== rsmJ, Ribosomal RNA small subunit methyltransferase J in Pseudomonas aeruginosa ==

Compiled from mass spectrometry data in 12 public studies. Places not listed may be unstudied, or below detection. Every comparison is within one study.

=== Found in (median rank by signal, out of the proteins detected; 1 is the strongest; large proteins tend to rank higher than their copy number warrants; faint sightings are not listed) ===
• cultured cells (Pseudomonas aeruginosa with Pseudomonas phage WCHPA-P1): rank 1500 of 3400 (1 study)
• cultured cells: rank 1900 of 3300 (9 studies, middle half 1700 to 2300)
• cultured cells (Pseudomonas aeruginosa with Pseudomonas phage phiKZ): rank 2000 of 3300 (1 study)

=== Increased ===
• carbenicillin (4 h) vs untreated 4 h control [Pseudomonas aeruginosa clinical isolate LESB58 grown in cation-adjusted Mueller-Hinton broth]: 1.8-fold (n=4)
• oxaborole-resistant mutant 10 vs wild type [Pseudomonas aeruginosa cultured in LB medium to early stationary phase]: 1.6-fold (n=4)
• oxaborole-resistant mutant 11 vs wild type [Pseudomonas aeruginosa cultured in LB medium to early stationary phase]: 2-fold (n=4)
• 3 h vs 1 h of growth [Pseudomonas aeruginosa PA14 liquid cultures]: 1.5-fold (n=4)